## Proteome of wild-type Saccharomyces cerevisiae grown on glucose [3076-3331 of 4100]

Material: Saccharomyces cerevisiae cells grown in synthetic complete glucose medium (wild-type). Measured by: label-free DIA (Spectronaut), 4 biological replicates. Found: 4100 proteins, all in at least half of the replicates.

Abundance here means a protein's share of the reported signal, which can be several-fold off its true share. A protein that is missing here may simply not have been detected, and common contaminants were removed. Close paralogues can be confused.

Protein transport protein GOT1 (GOT1): 8.2 ppm; Vacuolar morphogenesis protein 6 (VAM6): 8.2 ppm; Uncharacterized protein YNL208W (YNL208W): 8.2 ppm; General transcription and DNA repair factor IIH subunit SSL1 (SSL1): 8.2 ppm; Inhibitory regulator protein IRA1 (IRA1): 8.2 ppm; cAMP-dependent protein kinase type 3 (TPK3): 8.2 ppm; Protein AIR2 (AIR2): 8.2 ppm; Pre-mRNA-splicing factor SPP2 (SPP2): 8.1 ppm; Probable proline--tRNA ligase, mitochondrial (AIM10): 8.1 ppm; DNA polymerase alpha-associated DNA helicase A (HCS1): 8.1 ppm; Kinesin-related protein SMY1 (SMY1): 8.1 ppm; 2',3'-cyclic-nucleotide 3'-phosphodiesterase (CPD1): 8.1 ppm; Large ribosomal subunit protein uL11m (MRPL19): 8.1 ppm; Mevalonate kinase (ERG12): 8.1 ppm; Pyruvate decarboxylase isozyme 2 (PDC5): 8.1 ppm; YAP1-binding protein 2 (YBP2): 8.1 ppm; RQC trigger complex subunit CUE3 (CUE3): 8.1 ppm; Protein HBT1 (HBT1): 8 ppm; LSM2-LSM8 complex subunit LSM8 (LSM8): 8 ppm; tRNA-dihydrouridine(16/17) synthase [NAD(P)(+)] (DUS1): 8 ppm; Dual specificity protein kinase YAK1 (YAK1): 8 ppm; DASH complex subunit DAM1 (DAM1): 8 ppm; Uncharacterized protein YCR043C (YCR043C): 8 ppm; Leucine--tRNA ligase, mitochondrial (NAM2): 8 ppm; Chromatin modification-related protein YNG2 (YNG2): 8 ppm; Triacylglycerol lipase 4 (TGL4): 8 ppm; Cytokinesis protein 3 (CYK3): 8 ppm; Exosome complex component RRP40 (RRP40): 8 ppm.
Diphthine methyltransferase (RRT2): 8 ppm; Low affinity vacuolar monovalent cation/H(+) antiporter (VNX1): 8 ppm; Rho-GTPase-activating protein LRG1 (LRG1): 8 ppm; Cytochrome c oxidase assembly protein COX20, mitochondrial (COX20): 8 ppm; Protein ORM1 (ORM1): 8 ppm; Protein PAM1 (PAM1): 8 ppm; General transcription and DNA repair factor IIH subunit TFB4 (TFB4): 7.9 ppm; Conserved oligomeric Golgi complex subunit 8 (COG8): 7.9 ppm; Multivesicular body sorting factor 12 (MVB12): 7.9 ppm; Pheromone-regulated membrane protein 8 (PRM8): 7.9 ppm; Protein DSS4 (DSS4): 7.9 ppm; GTPase-activating protein GYP3 (MSB3): 7.9 ppm; SWI5-dependent HO expression protein 3 (SHE3): 7.9 ppm; Protein STE5 (STE5): 7.9 ppm; Pre-mRNA-splicing factor CWC24 (CWC24): 7.9 ppm; Arrestin-related trafficking adapter 5 (ART5): 7.9 ppm; Pre-mRNA-splicing factor CWC2 (CWC2): 7.9 ppm; Peptidyl-prolyl cis-trans isomerase CYP8 (CPR8): 7.9 ppm; Protein MPE1 (MPE1): 7.9 ppm; CDC48-associated ubiquitin-like/zinc finger protein 1 (CUZ1): 7.9 ppm; Small ribosomal subunit protein uS9m (MRPS9): 7.9 ppm; Protein HOS4 (HOS4): 7.8 ppm; Phosphate system positive regulatory protein PHO4 (PHO4): 7.8 ppm; Sulfiredoxin (SRX1): 7.8 ppm; Conserved oligomeric Golgi complex subunit 3 (COG3): 7.8 ppm; Methionine--tRNA ligase, mitochondrial (MSM1): 7.8 ppm; Uncharacterized protein YNL193W (YNL193W): 7.8 ppm; Thiamine biosynthetic bifunctional enzyme (THI6): 7.8 ppm.
Sporulation protein RMD8 (RMD8): 7.8 ppm; Tyrosine--tRNA ligase, mitochondrial (MSY1): 7.8 ppm; Membrane-anchored lipid-binding protein SIP3 (SIP3): 7.8 ppm; Inactive diphosphatase DCS2 (DCS2): 7.8 ppm; Late endosome and vacuole interface protein 11 (ENV11): 7.8 ppm; Putative flavin carrier protein 3 (FLC3): 7.8 ppm; Cytochrome c oxidase subunit 1 (COX1): 7.8 ppm; Lysine-specific permease (LYP1): 7.7 ppm; RING finger protein PSH1 (PSH1): 7.7 ppm; Membrane-anchored lipid-binding protein LAM5 (LAM5): 7.7 ppm; Protein HIR2 (HIR2): 7.7 ppm; Mitochondrial inner membrane i-AAA protease supercomplex subunit MGR3 (MGR3): 7.7 ppm; Mannosyl phosphorylinositol ceramide synthase regulatory protein CSG2 (CSG2): 7.7 ppm; Deoxycytidylate deaminase (DCD1): 7.7 ppm; Protein PDC2 (PDC2): 7.7 ppm; Target of rapamycin complex subunit LST8 (LST8): 7.7 ppm; Vacuolar protein sorting-associated protein 41 (VPS41): 7.7 ppm; Peroxisomal membrane protein PEX13 (PEX13): 7.7 ppm; Tryptophan--tRNA ligase, mitochondrial (MSW1): 7.7 ppm; Iron-sulfur cluster assembly factor IBA57, mitochondrial (IBA57): 7.7 ppm; Mitochondrial distribution and morphology protein 35 (MDM35): 7.7 ppm; Protein ECM21 (ECM21): 7.7 ppm; Inner membrane assembly complex subunit 17 (INA17): 7.7 ppm; Probable transporter MCH1 (MCH1): 7.7 ppm; SWI/SNF chromatin-remodeling complex subunit SWI1 (SWI1): 7.6 ppm; Inactive deaminase YJL070C (YJL070C): 7.6 ppm; Transcription factor tau 55 kDa subunit (TFC7): 7.6 ppm; Adaptin medium chain homolog APM2 (APM2): 7.6 ppm.
Ubiquitin ligase complex F-box protein UFO1 (UFO1): 7.6 ppm; Protein COS8 (COS8): 7.6 ppm; J protein JJJ1 (JJJ1): 7.6 ppm; Mitochondrial import inner membrane translocase subunit TIM21 (TIM21): 7.6 ppm; Transcription factor BYE1 (BYE1): 7.6 ppm; Regulatory protein LEU3 (LEU3): 7.6 ppm; Hydroxymethylpyrimidine/phosphomethylpyrimidine kinase THI20 (THI20): 7.6 ppm; Mitochondrial ornithine transporter 1 (ORT1): 7.6 ppm; Conserved oligomeric Golgi complex subunit 1 (COG1): 7.6 ppm; Glycogenin-1 (GLG1): 7.6 ppm; Vacuolar cation-chloride cotransporter 1 (VHC1): 7.5 ppm; GRIP domain-containing protein RUD3 (RUD3): 7.5 ppm; Trafficking protein particle complex subunit 23 (TRS23): 7.5 ppm; ATP-dependent permease MDL1, mitochondrial (MDL1): 7.5 ppm; Reduced meiotic recombination protein 1 (RMR1): 7.5 ppm; GTPase-GDP dissociation stimulator BEM4 (BEM4): 7.5 ppm; Calnexin homolog (CNE1): 7.5 ppm; Regulatory protein SIR3 (SIR3): 7.5 ppm; Activator of SKN7 protein 10 (ASK10): 7.5 ppm; Mitochondrial protein import protein ZIM17 (ZIM17): 7.5 ppm; Phosphatidylinositol 4,5-bisphosphate 5-phosphatase INP51 (INP51): 7.5 ppm; 26S proteasome regulatory subunit RPN14 (RPN14): 7.5 ppm; Serine/threonine-protein kinase KIN4 (KIN4): 7.5 ppm; Mitochondrial zinc maintenance protein 1, mitochondrial (MZM1): 7.5 ppm; Altered inheritance of mitochondria protein 46, mitochondrial (AIM46): 7.5 ppm; 5-demethoxyubiquinone hydroxylase, mitochondrial (CAT5): 7.5 ppm; Protein farnesyltransferase subunit beta (RAM1): 7.4 ppm; Uncharacterized membrane protein YBR220C (YBR220C): 7.4 ppm.
U1 SNP1-associating protein 1 (USA1): 7.4 ppm; Transcription factor-like protein EUC1 (EUC1): 7.4 ppm; L-threo-3-hydroxyaspartate ammonia-lyase (SRY1): 7.4 ppm; GLC7-interacting protein 4 (GIP4): 7.4 ppm; Cytosolic Fe-S cluster assembly factor CFD1 (CFD1): 7.3 ppm; Protein LTO1 (LTO1): 7.3 ppm; Zinc finger protein RME1 (RME1): 7.3 ppm; Arginine permease CAN1 (CAN1): 7.3 ppm; GTP-binding protein RHB1 (RHB1): 7.3 ppm; DnaJ protein homolog XDJ1 (XDJ1): 7.3 ppm; GID complex subunit 7 (GID7): 7.3 ppm; Protein EAR1 (EAR1): 7.3 ppm; COP9 signalosome complex subunit 5 (RRI1): 7.3 ppm; Anaphase-promoting complex subunit CDC27 (CDC27): 7.3 ppm; Peroxisomal ATPase PEX1 (PEX1): 7.3 ppm; Acetylornithine aminotransferase, mitochondrial (ARG8): 7.2 ppm; Silent chromatin protein ESC1 (ESC1): 7.2 ppm; E3 ubiquitin-protein ligase UBR2 (UBR2): 7.2 ppm; Uncharacterized mitochondrial membrane protein FMP10 (FMP10): 7.2 ppm; Uncharacterized protein YMR130W (YMR130W): 7.2 ppm; Protein transport protein SEC20 (SEC20): 7.2 ppm; Membrane-anchored lipid-binding protein LAM6 (LAM6): 7.2 ppm; Probable transcriptional regulatory protein HAH1 (YGR021W): 7.2 ppm; Protein ROD1 (ROD1): 7.2 ppm; Cytochrome c oxidase assembly protein COX11, mitochondrial (COX11): 7.2 ppm; Something about silencing protein 5 (SAS5): 7.2 ppm; Nonsense-mediated mRNA decay factor EBS1 (EBS1): 7.2 ppm; Biogenesis of lysosome-related organelles complex 1 subunit CNL1 (CNL1): 7.2 ppm.
Cytidine deaminase (CDD1): 7.2 ppm; RHO1 GDP-GTP exchange protein 2 (ROM2): 7.1 ppm; Pre-mRNA-splicing factor SYF2 (SYF2): 7.1 ppm; Nitrogen permease reactivator protein (NPR1): 7.1 ppm; Oxysterol-binding protein homolog 3 (OSH3): 7.1 ppm; Dihydrosphingosine 1-phosphate phosphatase YSR3 (YSR3): 7.1 ppm; Protein phosphatase 2C homolog 1 (PTC1): 7.1 ppm; Membrane-anchored lipid-binding protein YSP2 (YSP2): 7.1 ppm; Uncharacterized protein YIL161W (YIL161W): 7.1 ppm; Conserved oligomeric Golgi complex subunit 5 (COG5): 7.1 ppm; Cytochrome c oxidase assembly protein COX14 (COX14): 7.1 ppm; Serine/threonine-protein kinase YPK3 (YPK3): 7.1 ppm; Golgi apparatus membrane protein TVP15 (TVP15): 7.1 ppm; Putative nucleotide-sugar transporter YMD8 (YMD8): 7.1 ppm; DNA repair and recombination protein RAD52 (RAD52): 7.1 ppm; Uncharacterized RING finger protein YBR062C (YBR062C): 7.1 ppm; SAGA complex subunit SGF73 (SGF73): 7.1 ppm; Small nuclear ribonucleoprotein F (SMX3): 7.1 ppm; Putative 6-phosphofructo-2-kinase/fructose-2,6-bisphosphatase YLR345W (YLR345W): 7.1 ppm; Superkiller protein 7 (SKI7): 7.1 ppm; Serine/threonine-protein kinase VPS15 (VPS15): 7.1 ppm; Large ribosomal subunit protein bL9m (MRPL50): 7.1 ppm; U6 snRNA phosphodiesterase 1 (USB1): 7 ppm; Transposon Ty1-BL Gag polyprotein (TY1A-BL): 7 ppm; Small ribosomal subunit protein mS23 (RSM25): 7 ppm; GID complex subunit 8 (GID8): 7 ppm; Phosphatidylinositol 3-kinase VPS34 (VPS34): 7 ppm; Genetic interactor of prohibitin 7, mitochondrial (GEP7): 7 ppm.
Uncharacterized protein YOR385W (YOR385W): 7 ppm; tRNA-dihydrouridine(20a/20b) synthase [NAD(P)+] (DUS4): 7 ppm; Protein RCR2 (RCR2): 7 ppm; Phosphate metabolism protein 8 (PHM8): 7 ppm; CCR4-NOT transcriptional complex subunit CAF120 (CAF120): 7 ppm; Osmosensing histidine protein kinase SLN1 (SLN1): 7 ppm; ATP synthase subunit delta, mitochondrial (ATP16): 7 ppm; Histone acetyltransferase RTT109 (RTT109): 7 ppm; Uncharacterized protein YDR239C (YDR239C): 7 ppm; Type 2A phosphatase activator TIP41 (TIP41): 6.9 ppm; Protein SPP41 (SPP41): 6.9 ppm; Vacuolar protein sorting-associated protein 16 (VPS16): 6.9 ppm; Vacuolar amino acid transporter 3 (AVT3): 6.9 ppm; DNA-3-methyladenine glycosylase (MAG1): 6.9 ppm; Iron transporter FTH1 (FTH1): 6.9 ppm; Vacuolar protein sorting-associated protein 3 (VPS3): 6.9 ppm; General amino acid permease AGP1 (AGP1): 6.9 ppm; Autophagy-related protein 3 (ATG3): 6.9 ppm; AP-1-like transcription factor YAP3 (YAP3): 6.9 ppm; Holocytochrome-c1 synthase (CYT2): 6.9 ppm; Spermine synthase SPE4 (SPE4): 6.9 ppm; IME2-dependent-signaling protein (IDS2): 6.9 ppm; Scramblase ANY1 (ANY1): 6.9 ppm; Transcription regulatory protein SNF6 (SNF6): 6.9 ppm; Pentamidine resistance factor, mitochondrial (PNT1): 6.9 ppm; DASH complex subunit DAD2 (DAD2): 6.8 ppm; COX assembly mitochondrial protein (CMC1): 6.8 ppm; Spindle pole component 29 (SPC29): 6.8 ppm.
Alcohol dehydrogenase 5 (ADH5): 6.8 ppm; Beta-glucan synthesis-associated protein SKN1 (SKN1): 6.8 ppm; Anaphase-promoting complex subunit CDC16 (CDC16): 6.8 ppm; Chromatin structure-remodeling complex protein RSC14 (LDB7): 6.8 ppm; TRAPP-associated protein TCA17 (TCA17): 6.8 ppm; Ergosteryl-beta-glucosidase (EGH1): 6.8 ppm; DNA-directed RNA polymerase, mitochondrial (RPO41): 6.8 ppm; Dolichyl-phosphate-mannose--protein mannosyltransferase 5 (PMT5): 6.8 ppm; Polyamine oxidase FMS1 (FMS1): 6.8 ppm; Large ribosomal subunit protein uL15m (MRPL10): 6.8 ppm; E3 ubiquitin-protein ligase HUL5 (HUL5): 6.7 ppm; 2-hydroxyacyl-CoA lyase (PXP1): 6.7 ppm; Protein LDB19 (LDB19): 6.7 ppm; Uncharacterized TLC domain-containing protein YPR114W (YPR114W): 6.7 ppm; Cytochrome c oxidase copper chaperone (COX17): 6.7 ppm; Kinetochore-associated protein NSL1 (NSL1): 6.7 ppm; Vacuolar protein sorting-associated protein IST1 (IST1): 6.7 ppm; Glutathione transferase 3 (GTT3): 6.7 ppm; Small ribosomal subunit protein mS37 (MRP10): 6.7 ppm; Halotolerance protein 9 (HAL9): 6.7 ppm; Inositol-3-phosphate synthase (INO1): 6.7 ppm; AN1-type zinc finger protein TMC1 (TMC1): 6.7 ppm; Copper chaperone ATX1 (ATX1): 6.7 ppm; Phosphatase DCR2 (DCR2): 6.7 ppm; Methyltransferase OMS1, mitochondrial (OMS1): 6.7 ppm; High-affinity methionine permease (MUP1): 6.7 ppm; Altered inheritance rate of mitochondria protein 25 (AIM25): 6.7 ppm; Mitochondrial protein PET191 (PET191): 6.6 ppm.
Protein BUR2 (BUR2): 6.6 ppm; Y' element ATP-dependent helicase protein 1 copy 1 (YRF1-1/YRF1-5/YRF1-8): 6.6 ppm; DASH complex subunit DUO1 (DUO1): 6.6 ppm; Mannosyl phosphorylinositol ceramide synthase SUR1 (SUR1): 6.6 ppm; Protein SPT23 (SPT23): 6.6 ppm; Protein LIN1 (LIN1): 6.6 ppm; Triacylglycerol lipase 3 (TGL3): 6.6 ppm; Octanoyltransferase, mitochondrial (LIP2): 6.6 ppm; Small ribosomal subunit protein bS21m (MRP21): 6.6 ppm; Uncharacterized protein JIP4 (JIP4): 6.6 ppm; Condensin complex subunit 3 (YCG1): 6.6 ppm; Uncharacterized protein YGR122W (YGR122W): 6.6 ppm; Increased recombination centers protein 6 (IRC6): 6.6 ppm; Protein AF-9 homolog (YAF9): 6.6 ppm; Serine/threonine-protein kinase PKH2 (PKH2): 6.5 ppm; Sister chromatid cohesion protein 1 (MCD1): 6.5 ppm; DUB-associated factor 1 (DUF1): 6.5 ppm; Sporulation-specific protein 12 (SPO12): 6.5 ppm; AP-2 complex subunit sigma (APS2): 6.5 ppm; Transmembrane 9 superfamily member 3 (TMN3): 6.5 ppm; Triacylglycerol lipase 5 (TGL5): 6.5 ppm; E3 ubiquitin-protein ligase DMA1 (DMA1): 6.5 ppm; Probable lipase MIL1 (MIL1): 6.5 ppm; Uncharacterized protein YEL043W (YEL043W): 6.5 ppm; Protein MGA2 (MGA2): 6.5 ppm; Structural maintenance of chromosomes protein 2 (SMC2): 6.5 ppm; ATP-dependent DNA helicase PIF1 (PIF1): 6.4 ppm; Small ribosomal subunit protein uS11m (MRPS18): 6.4 ppm.
Uncharacterized protein YGR237C (YGR237C): 6.4 ppm; Protein SBE22 (SBE22): 6.4 ppm; Phenylalanine--tRNA ligase, mitochondrial (MSF1): 6.4 ppm; Origin recognition complex subunit 2 (ORC2): 6.4 ppm.